== Protein changes in XO versus XX female mouse embryonic stem cells ==

XO subclones that lost one X chromosome are compared with their parental female 1.8 XX mouse embryonic stem cells. In undifferentiated female cells both X chromosomes are active. This double X dosage dampens MAP kinase signalling, raises naive pluripotency factors and delays differentiation, so losing an X makes the cells more male-like.

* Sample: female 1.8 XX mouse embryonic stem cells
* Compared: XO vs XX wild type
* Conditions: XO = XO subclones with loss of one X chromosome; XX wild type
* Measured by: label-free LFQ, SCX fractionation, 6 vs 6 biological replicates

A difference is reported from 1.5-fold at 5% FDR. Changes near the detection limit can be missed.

Of 4604 proteins tested, 123 were higher and 270 lower in “XO” than in “XX wild type”.

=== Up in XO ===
gene_name	description	factor	same_direction_in	q
Dnmt3b	DNA (cytosine-5)-methyltransferase 3B	5.6x	6/6	6e-10
Ivns1abp	Influenza virus NS1A-binding protein homolog	4.4x	6/6	1e-07
Cgn	Cingulin	4.2x	6/6	6e-05
Dnmt3a	DNA (cytosine-5)-methyltransferase 3A	4.2x	6/6	1e-06
Ina	Alpha-internexin	3.9x	6/6	4e-08
Enpp3	Ectonucleotide pyrophosphatase/phosphodiesterase family member 3	3.9x	6/6	2e-08
Vwa5a	von Willebrand factor A domain-containing protein 5A	3.6x	6/6	7e-07
Cnn2	Calponin-2	2.7x	6/6	0.002
Pkp2	Plakophilin-2	2.6x	6/6	8e-06
Ddah1	N(G),N(G)-dimethylarginine dimethylaminohydrolase 1	2.5x	6/6	2e-06
Adk	Adenosine kinase	2.5x	6/6	3e-07
Pak1	Serine/threonine-protein kinase PAK 1	2.5x	6/6	2e-06
Zyx	Zyxin	2.5x	6/6	0.001
Dtd1	D-aminoacyl-tRNA deacylase 1	2.4x	6/6	0.0001
Aldoc	Fructose-bisphosphate aldolase C	2.4x	6/6	6e-05
Coil	Coilin	2.4x	6/6	4e-06
Esrp1	Epithelial splicing regulatory protein 1	2.4x	6/6	0.0004
Ramac	RNA guanine-N7 methyltransferase activating subunit	2.3x	5/5	0.02
Spry4	Protein sprouty homolog 4	2.3x	6/6	0.001
Ank3	Ankyrin-3	2.3x	6/6	1e-05
Glipr2	Golgi-associated plant pathogenesis-related protein 1	2.2x	6/6	0.0007
Crmp1	Dihydropyrimidinase-related protein 1	2.2x	6/6	1e-07
Akr1b8	Aldose reductase-related protein 2	2.2x	6/6	5e-05
Dppa3	Developmental pluripotency-associated protein 3	2.2x	6/6	1e-05
Fabp5	Fatty acid-binding protein 5	2.2x	6/6	3e-06
Capg	Macrophage-capping protein	2.2x	6/6	0.0003
Sord	Sorbitol dehydrogenase	2.1x	6/6	0.0003
Tp53bp1	TP53-binding protein 1	2.1x	6/6	2e-07
Eno3	Beta-enolase	2.1x	6/6	5e-05
Decr1	2,4-dienoyl-CoA reductase [(3E)-enoyl-CoA-producing], mitochondrial	2.1x	5/5	0.02
Ahdc1	Transcription factor Gibbin	2x	6/6	3e-05
Lrrfip1	Leucine-rich repeat flightless-interacting protein 1	2x	4/4	0.04
Mtss1	Protein MTSS 1	2x	6/6	0.0003
Dnmt3l	DNA (cytosine-5)-methyltransferase 3-like	2x	6/6	0.0002
Bst2	Bone marrow stromal antigen 2	1.9x	6/6	0.004
Uhrf1	E3 ubiquitin-protein ligase UHRF1	1.9x	6/6	2e-06
Ftl1	Ferritin light chain 1	1.9x	6/6	0.002
Sinhcaf	SIN3-HDAC complex-associated factor	1.9x	6/6	0.002
Cstf2t	Cleavage stimulation factor subunit 2 tau variant	1.9x	6/6	0.003
Acot1/Acot2	Acyl-coenzyme A thioesterase 1	1.9x	6/6	0.0007
Peg3	Paternally-expressed gene 3 protein	1.9x	6/6	2e-05
Bacc1	BPTF-associated chromatin complex component 1	1.9x	6/6	0.0002
Sh3bgrl	Adapter Sh3bgrl	1.9x	6/6	0.006
Plcg2	1-phosphatidylinositol 4,5-bisphosphate phosphodiesterase gamma-2	1.9x	6/6	7e-05
Riox2	Ribosomal oxygenase 2	1.9x	6/6	9e-05
Pipox	Peroxisomal sarcosine oxidase	1.9x	6/6	8e-05
Klf3	Krueppel-like factor 3	1.8x	6/6	0.003
Castor1	Cytosolic arginine sensor for mTORC1 subunit 1	1.8x	6/6	0.002
Lgals1	Galectin-1	1.8x	6/6	0.0003
Coq9	Ubiquinone biosynthesis protein COQ9, mitochondrial	1.8x	6/6	0.03
Ankrd10	Ankyrin repeat domain-containing protein 10	1.8x	6/6	0.008
Ube2t	Ubiquitin-conjugating enzyme E2 T	1.8x	5/5	0.004
Tpm1	Tropomyosin alpha-1 chain	1.8x	6/6	0.001
Rigi	Antiviral innate immune response receptor RIG-I	1.8x	6/6	0.01
Mtco2	Cytochrome c oxidase subunit 2	1.8x	6/6	0.002
Pdk1	[Pyruvate dehydrogenase (acetyl-transferring)] kinase isozyme 1, mitochondrial	1.8x	6/6	0.0008
Tpmt	Thiopurine S-methyltransferase	1.7x	6/6	0.0002
Znf532	Zinc finger protein 532	1.7x	6/6	0.0001
Guk1	Guanylate kinase	1.7x	6/6	0.0001
Pml	Protein PML	1.7x	6/6	0.0001
Mettl2	tRNA N(3)-cytidine methyltransferase METTL2	1.7x	6/6	0.03
Mettl27	Methyltransferase like 27	1.7x	6/6	0.0002
Usp28	Ubiquitin carboxyl-terminal hydrolase 28	1.7x	6/6	8e-06
Fth1	Ferritin heavy chain	1.7x	6/6	0.002
Pls1	Plastin-1	1.7x	5/5	0.04
Ino80e	INO80 complex subunit E	1.7x	6/6	0.004
Uxt	Protein UXT	1.7x	6/6	0.02
Cemip2	Cell surface hyaluronidase	1.7x	6/6	0.02
Ptbp2	Polypyrimidine tract-binding protein 2	1.7x	5/5	0.002
Jmjd1c	Probable JmjC domain-containing histone demethylation protein 2C	1.7x	6/6	0.0006
Pspc1	Paraspeckle component 1	1.7x	6/6	6e-05
Macroh2a2	Core histone macro-H2A.2	1.7x	6/6	0.001
Chd7	Chromodomain-helicase-DNA-binding protein 7	1.7x	6/6	0.004
Snap47	Synaptosomal-associated protein 47	1.7x	6/6	0.0002
Gsto1	Glutathione S-transferase omega-1	1.7x	6/6	1e-05
Fam3c	Protein FAM3C	1.7x	6/6	0.001
Ubp1	Upstream-binding protein 1	1.7x	5/6	0.04
Babam1	BRISC and BRCA1-A complex member 1	1.6x	6/6	0.0002
Anxa11	Annexin A11	1.6x	6/6	1e-05
Cep43	Centrosomal protein 43	1.6x	6/6	0.02
Cetn3	Centrin-3	1.6x	6/6	0.001
Cep44	Centrosomal protein of 44 kDa	1.6x	4/4	0.03
Cyb5a	Cytochrome b5	1.6x	6/6	0.0001
Myadm	Myeloid-associated differentiation marker	1.6x	4/4	0.04
Gldc	Glycine dehydrogenase (decarboxylating), mitochondrial	1.6x	6/6	2e-05
Cdk6	Cyclin-dependent kinase 6	1.6x	6/6	0.003
Ephx2	Bifunctional epoxide hydrolase 2	1.6x	6/6	0.002
Dhps	Deoxyhypusine synthase	1.6x	6/6	0.0002
Utrn	Utrophin	1.6x	6/6	0.001
Mapk3	Mitogen-activated protein kinase 3	1.6x	6/6	0.003
Dctd	Deoxycytidylate deaminase	1.6x	6/6	0.001
Arhgef1	Rho guanine nucleotide exchange factor 1	1.6x	6/6	6e-05
Casp3	Caspase-3	1.6x	6/6	0.0001
Gtf2h1	General transcription factor IIH subunit 1	1.6x	6/6	0.0002
Psme2	Proteasome activator complex subunit 2	1.6x	6/6	0.004
Tjap1	Tight junction-associated protein 1	1.6x	6/6	0.004
Zcchc10	Zinc finger CCHC domain-containing protein 10	1.6x	3/3	0.03
Psmc3ip	Homologous-pairing protein 2 homolog	1.6x	6/6	0.03
Tbpl1	TATA box-binding protein-like 1	1.6x	6/6	0.006
Drosha	Ribonuclease 3	1.6x	6/6	0.003
Rad51	DNA repair protein RAD51 homolog 1	1.6x	6/6	0.03
Rbm4	RNA-binding protein 4	1.6x	6/6	0.001
Nme7	Nucleoside diphosphate kinase homolog 7	1.5x	6/6	0.009
Ubl7	Ubiquitin-like protein 7	1.5x	6/6	0.002
Babam2	BRISC and BRCA1-A complex member 2	1.5x	6/6	0.001
Acyp1	Acylphosphatase-1	1.5x	6/6	0.01
Ppp1r10	Serine/threonine-protein phosphatase 1 regulatory subunit 10	1.5x	6/6	0.02
Pus7l	Pseudouridylate synthase PUS7L	1.5x	6/6	0.02
Gtf2i	General transcription factor II-I	1.5x	6/6	2e-05
Rad50	DNA repair protein RAD50	1.5x	6/6	2e-05
Anxa2	Annexin A2	1.5x	6/6	0.01
Fpgs	Folylpolyglutamate synthase, mitochondrial	1.5x	6/6	0.004
Alkbh5	RNA demethylase ALKBH5	1.5x	6/6	0.01
Fignl1	Fidgetin-like protein 1	1.5x	6/6	0.003
Slc16a3	Monocarboxylate transporter 4	1.5x	4/4	0.04
Zic2	Zinc finger protein ZIC 2	1.5x	5/5	0.01
Amacr	Alpha-methylacyl-CoA racemase	1.5x	6/6	0.003
Ctdspl2	CTD small phosphatase-like protein 2	1.5x	6/6	0.002
Znf609	Zinc finger protein 609	1.5x	6/6	0.04
Sfn	14-3-3 protein sigma	1.5x	6/6	0.004
Cdca7	Cell division cycle-associated protein 7	1.5x	6/6	0.003
Ppih	Peptidyl-prolyl cis-trans isomerase H	1.5x	6/6	0.002
Arid3b	AT-rich interactive domain-containing protein 3B	1.5x	6/6	0.01

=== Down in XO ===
gene	description	factor	same_direction_in	q
Gm9	Predicted gene 9	6.2x	3/3	8e-08
Dusp9	Dual specificity protein phosphatase	4.4x	6/6	6e-10
Dpysl4	Dihydropyrimidinase-related protein 4	4.1x	4/4	1e-06
Tgm2	Protein-glutamine gamma-glutamyltransferase 2	3.7x	5/5	0.0001
Myof	Myoferlin	3.6x	6/6	2e-05
Oas1a	2'-5'-oligoadenylate synthase 1A	3.5x	6/6	0.003
Atp6ap2	Renin receptor	3.4x	3/3	5e-06
Mmrn2	Multimerin-2	3.4x	2/2	3e-05
Htra1	Serine protease HTRA1	3.4x	4/4	3e-05
Ncam1	Neural cell adhesion molecule 1	3.2x	6/6	2e-06
Sfrp1	Secreted frizzled-related protein 1	3.1x	4/4	0.0002
Wdr45	WD repeat domain phosphoinositide-interacting protein 4	3.1x	6/6	1e-06
Ebp	3-beta-hydroxysteroid-Delta(8),Delta(7)-isomerase	3x	5/5	0.007
Nup62cl	Nucleoporin 62 C-terminal like	3x	6/6	2e-07
Kank4	KN motif and ankyrin repeat domain-containing protein 4	3x	3/3	4e-05
Tbx3	T-box transcription factor TBX3	2.9x	6/6	1e-06
Txndc15	Thioredoxin domain-containing protein 15	2.9x	2/2	0.02
Mpp1	55 kDa erythrocyte membrane protein	2.9x	6/6	2e-09
Pnma6e	PNMA family member 6E	2.8x	2/2	2e-05
Mtm1	Myotubularin	2.7x	4/4	0.0008
Mtmr12	Myotubularin-related protein 12	2.7x	5/5	6e-06
Septin6	Septin-6	2.6x	6/6	6e-07
Maob	Amine oxidase [flavin-containing] B	2.6x	4/4	0.0003
Rcn1	Reticulocalbin-1	2.6x	6/6	1e-07
Bcap31	B-cell receptor-associated protein 31	2.6x	6/6	7e-05
Atp6ap1	V-type proton ATPase subunit S1	2.6x	6/6	1e-06
Serpinb6c	Serine (or cysteine) peptidase inhibitor, clade B, member 6c	2.6x	6/6	1e-08
Gla	Alpha-galactosidase A	2.6x	3/3	0.0001
Tsc22d1	TSC22 domain family protein 1	2.5x	2/2	0.0006
Tppp3	Tubulin polymerization-promoting protein family member 3	2.5x	5/5	0.04
Cndp2	Cytosolic non-specific dipeptidase	2.5x	6/6	2e-08
Tdrp	Testis development-related protein	2.4x	6/6	3e-05
Ooep	Oocyte-expressed protein homolog	2.4x	5/5	0.006
Mfge8	Lactadherin	2.4x	6/6	7e-07
Abcb7	Iron-sulfur clusters transporter ABCB7, mitochondrial	2.4x	6/6	1e-07
Gpc3	Glypican-3	2.4x	6/6	7e-08
Idh2	Isocitrate dehydrogenase [NADP], mitochondrial	2.3x	6/6	8e-09
S100a13	Protein S100-A13	2.3x	5/5	0.004
Zmym3	Zinc finger MYM-type protein 3	2.3x	6/6	5e-05
Sparc	SPARC	2.3x	6/6	2e-05
Gss	Glutathione synthetase	2.3x	6/6	0.0001
Sorl1	Sortilin-related receptor	2.3x	6/6	0.0008
Wdr44	WD repeat-containing protein 44	2.3x	6/6	2e-05
Tagln3	Transgelin-3	2.3x	6/6	0.001
Tcl1a	T-cell leukemia/lymphoma protein 1A	2.3x	2/2	0.004
Pgrmc1	Membrane-associated progesterone receptor component 1	2.2x	6/6	2e-06
Nid1	Nidogen-1	2.2x	6/6	0.007
Smpdl3b	Acid sphingomyelinase-like phosphodiesterase 3b	2.2x	3/3	0.0002
Ass1	Argininosuccinate synthase	2.2x	6/6	3e-08
Bclaf3	BCLAF1 and THRAP3 family member 3	2.2x	6/6	3e-06
Sfxn3	Sideroflexin-3	2.2x	5/5	5e-05
Vamp8	Vesicle-associated membrane protein 8	2.2x	6/6	0.0004
Slc25a5	ADP/ATP translocase 2	2.2x	6/6	3e-08
Fgd1	FYVE, RhoGEF and PH domain-containing protein 1	2.2x	6/6	4e-07
Tsr2	Pre-rRNA-processing protein TSR2 homolog	2.2x	6/6	2e-05
Calcoco2	Calcium-binding and coiled-coil domain-containing protein 2	2.2x	2/2	0.001
Hmgb3	High mobility group protein B3	2.2x	6/6	6e-06
Acot9/Acot10	Acyl-coenzyme A thioesterase 9, mitochondrial	2.2x	6/6	3e-07
Zc3hav1	Zinc finger CCCH-type antiviral protein 1	2.1x	6/6	3e-06
Aifm1	Apoptosis-inducing factor 1, mitochondrial	2.1x	6/6	1e-06
Pdk3	[Pyruvate dehydrogenase (acetyl-transferring)] kinase isozyme 3, mitochondrial	2.1x	6/6	1e-06
Ubqln2	Ubiquilin-2	2.1x	6/6	6e-07
Slc25a20	Mitochondrial carnitine/acylcarnitine carrier protein	2.1x	6/6	6e-06
Hspb1	Heat shock protein beta-1	2.1x	6/6	7e-05
Gspt2	Eukaryotic peptide chain release factor GTP-binding subunit ERF3B	2.1x	4/4	0.003
Serpinh1	Serpin H1	2.1x	6/6	8e-08
Epb41l1	Band 4.1-like protein 1	2.1x	6/6	9e-05
Timm8a1	Mitochondrial import inner membrane translocase subunit Tim8 A	2.1x	6/6	4e-06
Tnfrsf10b	Tumor necrosis factor receptor superfamily member 10B	2.1x	3/3	0.0009
Pin4	Peptidyl-prolyl cis-trans isomerase NIMA-interacting 4	2.1x	6/6	6e-07
Rnf181	E3 ubiquitin-protein ligase RNF181	2x	5/5	5e-05
Tfeb	Transcription factor EB	2x	6/6	0.0002
Tuba3a	Tubulin alpha-3 chain	2x	6/6	8e-07
Vamp7	Vesicle-associated membrane protein 7	2x	6/6	0.0007
Arxes2/Arxes1	Adipocyte-related X-chromosome expressed sequence 2	2x	3/3	0.001
Rab9a	Ras-related protein Rab-9A	2x	6/6	8e-08
Gpc4	Glypican-4	2x	6/6	0.001
Rab12	Ras-related protein Rab-12	2x	4/4	0.002
Kif4	Chromosome-associated kinesin KIF4	2x	6/6	8e-08
Klf4	Krueppel-like factor 4	2x	6/6	0.001
Usp9x	Ubiquitin carboxyl-terminal hydrolase 9X	2x	6/6	2e-08
Nsdhl	Sterol-4-alpha-carboxylate 3-dehydrogenase, decarboxylating	2x	6/6	3e-05
Lemd2	LEM domain-containing protein 2	2x	6/6	0.001
Emd	Emerin	2x	6/6	2e-05
Efhd2	EF-hand domain-containing protein D2	2x	6/6	4e-05
Pcyt1b	Choline-phosphate cytidylyltransferase B	2x	6/6	4e-06
Rnpep	Aminopeptidase B	2x	6/6	9e-05
Isoc2a	Isochorismatase domain-containing protein 2A	2x	4/4	0.0009
Gdi1	Rab GDP dissociation inhibitor alpha	2x	6/6	7e-05
Rnf213	E3 ubiquitin-protein ligase RNF213	2x	6/6	0.001
Gprasp1	G-protein coupled receptor-associated sorting protein 1	1.9x	6/6	2e-06
Psmd10	26S proteasome non-ATPase regulatory subunit 10	1.9x	6/6	0.003
Maoa	Amine oxidase [flavin-containing] A	1.9x	6/6	3e-07
S100a11	Protein S100-A11	1.9x	6/6	1e-05
Acads	Short-chain specific acyl-CoA dehydrogenase, mitochondrial	1.9x	6/6	5e-06
Pck2	Phosphoenolpyruvate carboxykinase [GTP], mitochondrial	1.9x	6/6	6e-07
Jam2	Junctional adhesion molecule B	1.9x	6/6	3e-05
Dmtn	Dematin	1.9x	6/6	0.0002
Rps6ka3	Ribosomal protein S6 kinase alpha-3	1.9x	6/6	4e-06
Acss2	Acetyl-coenzyme A synthetase, cytoplasmic	1.9x	5/5	0.0007
Nkap	NF-kappa-B-activating protein	1.9x	3/3	0.0001
Cobl	Protein cordon-bleu	1.9x	6/6	2e-07
Ca13	Carbonic anhydrase 13	1.9x	6/6	0.002
Nkrf	NF-kappa-B-repressing factor	1.9x	6/6	7e-05
Agpat1	1-acyl-sn-glycerol-3-phosphate acyltransferase alpha	1.8x	5/5	0.01
Iqcb1	IQ calmodulin-binding motif-containing protein 1	1.8x	5/5	0.008
Fgf4	Fibroblast growth factor 4	1.8x	5/5	0.0003
Hspg2	Basement membrane-specific heparan sulfate proteoglycan core protein	1.8x	6/6	1e-06
Ercc6l	DNA excision repair protein ERCC-6-like	1.8x	6/6	7e-07
Cd81	CD81 antigen	1.8x	6/6	8e-05
Tfe3	Transcription factor E3	1.8x	5/6	0.02
Gk	Glycerol kinase	1.8x	6/6	0.0003
Nfatc2ip	NFATC2-interacting protein	1.8x	6/6	6e-06
Mavs	Mitochondrial antiviral-signaling protein	1.8x	6/6	0.002
Igbp1	Immunoglobulin-binding protein 1	1.8x	6/6	2e-05
Odc1	Ornithine decarboxylase	1.8x	6/6	0.01
Itpr3	Inositol 1,4,5-trisphosphate-gated calcium channel ITPR3	1.8x	6/6	0.0009
Dmd	Dystrophin	1.8x	6/6	2e-06
Fam50a	Protein FAM50A	1.8x	6/6	0.0002
Ccnd3	G1/S-specific cyclin-D3	1.8x	4/4	0.04
Ireb2	Iron-responsive element-binding protein 2	1.8x	6/6	0.0003
Lnpep	Leucyl-cystinyl aminopeptidase	1.8x	4/4	0.0008
Ctps2	CTP synthase 2	1.8x	6/6	5e-05
Lmo7	LIM domain only 7	1.8x	6/6	4e-05
Ahnak	AHNAK nucleoprotein	1.8x	6/6	9e-05
Tst	Thiosulfate sulfurtransferase	1.8x	6/6	7e-05
Tfcp2l1	Transcription factor CP2-like protein 1	1.7x	6/6	0.0006
Wfdc2	WAP four-disulfide core domain protein 2	1.7x	3/3	0.01
Pygb	Glycogen phosphorylase, brain form	1.7x	6/6	0.0001
Gpkow	G-patch domain and KOW motifs-containing protein	1.7x	6/6	0.04
Ssr4	Translocon-associated protein subunit delta	1.7x	6/6	0.005
Fmr1	Fragile X messenger ribonucleoprotein 1	1.7x	6/6	3e-06
Glul	Glutamine synthetase	1.7x	6/6	0.0001
Ckap4	Cytoskeleton-associated protein 4	1.7x	6/6	4e-06
Abcd3	ATP-binding cassette sub-family D member 3	1.7x	6/6	7e-05
Atrx	Transcriptional regulator ATRX	1.7x	6/6	2e-07
Znf280c	Zinc finger protein 280C	1.7x	5/5	0.0005
Atp6v0d1	V-type proton ATPase subunit d 1	1.7x	6/6	6e-05
Hprt1	Hypoxanthine-guanine phosphoribosyltransferase	1.7x	6/6	7e-06
Lefty1	Left-right determination factor 1	1.7x	5/5	0.008
Lama5	Laminin subunit alpha-5	1.7x	6/6	4e-05
Top2b	DNA topoisomerase 2-beta	1.7x	6/6	8e-06
Map4	Microtubule-associated protein 4	1.7x	6/6	3e-05
Calu	Calumenin	1.7x	6/6	3e-05
Tubb2b	Tubulin beta-2B chain	1.7x	6/6	4e-05
Pdpk1	3-phosphoinositide-dependent protein kinase 1	1.7x	6/6	0.0002
Syap1	Synapse-associated protein 1	1.7x	4/4	0.0007
Huwe1	E3 ubiquitin-protein ligase HUWE1	1.7x	6/6	1e-07
Ak1	Adenylate kinase isoenzyme 1	1.7x	6/6	6e-07
Adam10	Disintegrin and metalloproteinase domain-containing protein 10	1.7x	6/6	0.001
Hsd17b10	3-hydroxyacyl-CoA dehydrogenase type-2	1.7x	6/6	1e-07
Mospd2	Motile sperm domain-containing protein 2	1.7x	3/3	0.005
Vma12	Vacuolar ATPase assembly protein VMA12	1.7x	6/6	0.002
Rnf113a2	Ring finger protein 113A2	1.7x	6/6	3e-05
Gstp2	Glutathione S-transferase P 2	1.7x	6/6	0.0009
Pgm2	Phosphopentomutase	1.7x	6/6	1e-05
Qki	KH domain-containing RNA-binding protein QKI	1.7x	6/6	6e-05
Flna	Filamin-A	1.7x	6/6	2e-06
Map7d2	MAP7 domain-containing protein 2	1.7x	2/2	0.05
Hspa13	Heat shock 70 kDa protein 13	1.7x	2/2	0.05
Cds2	Phosphatidate cytidylyltransferase 2	1.7x	6/6	0.007
Usp26	Ubiquitin carboxyl-terminal hydrolase 26	1.7x	5/5	0.04
P4ha1	Prolyl 4-hydroxylase subunit alpha-1	1.7x	6/6	0.0002
H1-0	Histone H1.0	1.7x	5/5	0.001
Cdca3	Cell division cycle-associated protein 3	1.7x	6/6	0.0002
Pgk1	Phosphoglycerate kinase 1	1.6x	6/6	4e-07
Snx12	Sorting nexin-12	1.6x	6/6	0.05
Ecpas	Proteasome adapter and scaffold protein ECM29	1.6x	6/6	2e-05
Stat1	Signal transducer and activator of transcription 1	1.6x	6/6	5e-05
Mydgf	Myeloid-derived growth factor	1.6x	6/6	0.003
Rap2c	Ras-related protein Rap-2c	1.6x	4/4	0.001
Atp1b1	Sodium/potassium-transporting ATPase subunit beta-1	1.6x	6/6	6e-06
Asns	Asparagine synthetase [glutamine-hydrolyzing]	1.6x	6/6	3e-06
Agrn	Agrin	1.6x	6/6	0.0002
Prdx4	Peroxiredoxin-4	1.6x	6/6	0.0001
Phf8	Histone lysine demethylase PHF8	1.6x	6/6	0.006
Rbm3	RNA-binding protein 3	1.6x	6/6	0.03
Cltb	Clathrin light chain B	1.6x	6/6	0.02
Pc	Pyruvate carboxylase, mitochondrial	1.6x	6/6	3e-05
Slc27a4	Long-chain fatty acid transport protein 4	1.6x	5/5	0.002
Ppp2r5a	Serine/threonine-protein phosphatase 2A 56 kDa regulatory subunit alpha isoform	1.6x	6/6	1e-05
Echdc2	Enoyl-CoA hydratase domain-containing protein 2, mitochondrial	1.6x	6/6	0.002
Uba1	Ubiquitin-like modifier-activating enzyme 1	1.6x	6/6	1e-07
Arhgap32	Rho GTPase-activating protein 32	1.6x	6/6	0.0009
Icam1	Intercellular adhesion molecule 1	1.6x	6/6	0.0006
Mgmt	Methylated-DNA--protein-cysteine methyltransferase	1.6x	6/6	0.0001
Maged1	Melanoma-associated antigen D1	1.6x	6/6	0.002
Nipsnap3b	Protein NipSnap homolog 3B	1.6x	2/2	0.04
Amt	Aminomethyltransferase, mitochondrial	1.6x	6/6	8e-06
Kdm5c	Lysine-specific demethylase 5C	1.6x	6/6	0.0001
Degs1	Sphingolipid delta(4)-desaturase DES1	1.6x	6/6	8e-05
Fhl1	Four and a half LIM domains protein 1	1.6x	6/6	0.007
Dppa5a/Dppa5b	Developmental pluripotency-associated protein 5A	1.6x	6/6	0.0001
Arih2	E3 ubiquitin-protein ligase ARIH2	1.6x	6/6	0.02
Tenm4	Teneurin-4	1.6x	4/4	0.02
Tab3	TGF-beta-activated kinase 1 and MAP3K7-binding protein 3	1.6x	4/4	0.0008
Rbms1	RNA-binding motif, single-stranded-interacting protein 1	1.6x	5/5	0.001
P3h1	Prolyl 3-hydroxylase 1	1.6x	6/6	0.002
Ephx1	Epoxide hydrolase 1	1.6x	6/6	0.005
Gpx1	Glutathione peroxidase 1	1.6x	6/6	0.0002
Fdx1	Adrenodoxin, mitochondrial	1.6x	4/4	0.03
Col18a1	Collagen alpha-1(XVIII) chain	1.6x	6/6	0.004
Cisd1	CDGSH iron-sulfur domain-containing protein 1	1.6x	6/6	0.0003
Hnrnph2	Heterogeneous nuclear ribonucleoprotein H2	1.6x	6/6	0.03
Ptbp3	Polypyrimidine tract-binding protein 3	1.6x	6/6	0.0009
Chm	Rab proteins geranylgeranyltransferase component A 1	1.6x	6/6	0.01
Arpc1a	Actin-related protein 2/3 complex subunit 1A	1.6x	6/6	0.001
Atp2a2	Sarcoplasmic/endoplasmic reticulum calcium ATPase 2	1.6x	6/6	3e-05
Lamp2	Lysosome-associated membrane glycoprotein 2	1.6x	6/6	0.0005
Hdac6	Protein deacetylase HDAC6	1.6x	6/6	0.02
Atp6v0a2	V-type proton ATPase 116 kDa subunit a 2	1.6x	3/3	0.03
Obsl1	Obscurin-like protein 1	1.6x	4/5	0.04
Crtap	Cartilage-associated protein	1.5x	6/6	0.002
Prps1	Ribose-phosphate pyrophosphokinase 1	1.5x	6/6	3e-05
Paip1	Polyadenylate-binding protein-interacting protein 1	1.5x	3/3	0.02
Tbc1d13	TBC1 domain family member 13	1.5x	6/6	2e-05
Eif2s3x/Eif2s3y	Eukaryotic translation initiation factor 2 subunit 3, X-linked	1.5x	6/6	0.0002
Pbdc1	Protein PBDC1	1.5x	6/6	1e-06
Naa40	N-alpha-acetyltransferase 40	1.5x	6/6	0.008
Txlng	Gamma-taxilin	1.5x	6/6	7e-05
Pls3	Plastin-3	1.5x	6/6	0.002
Hmgcl	Hydroxymethylglutaryl-CoA lyase, mitochondrial	1.5x	6/6	0.0003
Acot8	Acyl-coenzyme A thioesterase 8	1.5x	6/6	0.003
Adissp	Adipose-secreted signaling protein	1.5x	6/6	0.003
Prps2	Ribose-phosphate pyrophosphokinase 2	1.5x	6/6	0.001
Def6	Differentially expressed in FDCP 6	1.5x	6/6	0.01
Lrch2	Leucine-rich repeat and calponin homology domain-containing protein 2	1.5x	6/6	0.0002
Emc1	ER membrane protein complex subunit 1	1.5x	6/6	0.0002
Ncln	BOS complex subunit NCLN	1.5x	6/6	0.0003
Slc2a3	Solute carrier family 2, facilitated glucose transporter member 3	1.5x	6/6	7e-05
Pkn1	Serine/threonine-protein kinase N1	1.5x	6/6	0.006
Nomo1	BOS complex subunit NOMO1	1.5x	6/6	6e-05
Gmfg	Glia maturation factor gamma	1.5x	6/6	0.04
G6pdx	Glucose-6-phosphate 1-dehydrogenase X	1.5x	6/6	0.0002
Tagln2	Transgelin-2	1.5x	6/6	0.0002
Gpx7	Glutathione peroxidase 7	1.5x	6/6	0.003
Dhtkd1	2-oxoadipate dehydrogenase complex component E1	1.5x	6/6	0.003
Folr1	Folate receptor alpha	1.5x	6/6	0.003
Gdf3	Growth/differentiation factor 3	1.5x	6/6	0.01
Gstp1	Glutathione S-transferase P 1	1.5x	6/6	0.0001
Sec61g	Protein transport protein Sec61 subunit gamma	1.5x	6/6	0.02
Ada	Adenosine deaminase	1.5x	6/6	0.001
Ckb	Creatine kinase B-type	1.5x	6/6	0.0001
Plin2	Perilipin-2	1.5x	6/6	0.02
H1f10	H1 histone family, member X	1.5x	6/6	0.006
Nid2	Nidogen-2	1.5x	6/6	5e-05
Fkbp6	Inactive peptidyl-prolyl cis-trans isomerase FKBP6	1.5x	5/5	0.002
Adprh	ADP-ribosylhydrolase ARH1	1.5x	6/6	0.002
Colgalt1	Procollagen galactosyltransferase 1	1.5x	6/6	0.0004
Aven	Cell death regulator Aven	1.5x	6/6	0.0004
Map6	Microtubule-associated protein 6	1.5x	6/6	0.01
Eefsec	Selenocysteine-specific elongation factor	1.5x	6/6	2e-05
Cpne1	Copine-1	1.5x	6/6	0.001

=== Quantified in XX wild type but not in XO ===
gene_name	protein_name	replicates_detected
Apobec2	C->U-editing enzyme APOBEC-2	6/6
Tm9sf5	Transmembrane 9 superfamily member	5/6
Mras	Ras-related protein M-Ras	6/6
Xlr5b	X-linked lymphocyte-regulated 5B	6/6
Rhox2a	Reproductive homeobox 2A	6/6
Dnajc19	Mitochondrial import inner membrane translocase subunit TIM14	5/6
Noa1	Nitric oxide-associated protein 1	6/6
Spats2l	SPATS2-like protein	6/6
Atp7a	Copper-transporting ATPase 1	5/6
Rab11fip5	Rab11 family-interacting protein 5	6/6
Mageh1	Melanoma-associated antigen H1	5/6
Gprasp2	G-protein coupled receptor-associated sorting protein 2	5/6
Baz2b	Bromodomain adjacent to zinc finger domain protein 2B	5/6
Htatip2	Protein HTATIP2	5/6
Adap1	ArfGAP with dual PH domains 1	5/6
Comt	Catechol O-methyltransferase	5/6
Abcd1	ATP-binding cassette sub-family D member 1	5/6

Several X-linked proteins are lower in XO cells, including Dusp9, Atp6ap2, Wdr45, Mtm1, Gla and Bcap31. Others, such as Xlr5b, Rhox2a, Mageh1 and Atp7a, were detected only in XX cells, consistent with halved X dosage. The MAP kinase target Spry4 and the de novo DNA methyltransferases Dnmt3a and Dnmt3b are higher in XO cells, matching stronger MAPK signalling and the higher DNA methylation of cells with a single active X. Each group's six replicates are three repeats of each of two clones, so some changes may reflect clonal variation.